LRRC57 Uncharacterized protein in Gallus gallus [A0A1L1RZ25]

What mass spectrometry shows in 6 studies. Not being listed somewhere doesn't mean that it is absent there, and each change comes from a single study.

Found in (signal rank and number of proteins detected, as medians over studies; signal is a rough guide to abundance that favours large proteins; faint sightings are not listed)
brain: rank 2100 of 6300 (1 study)
liver: rank 2000 of 5300 (1 study)
DT40 cells: rank 3000 of 6100 (1 study)
midbrain: rank 3400 of 5800 (1 study)

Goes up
day 15 vs day 1 of chondrogenic culture — chondrogenic micromass cultures from chicken embryonic limb bud chondroprogenitor cells — 2.3-fold (n=3)

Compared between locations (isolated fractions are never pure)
migrasomes (collagen) vs cell body — Gallus gallus embryo cells — 1.9-fold higher (n=3)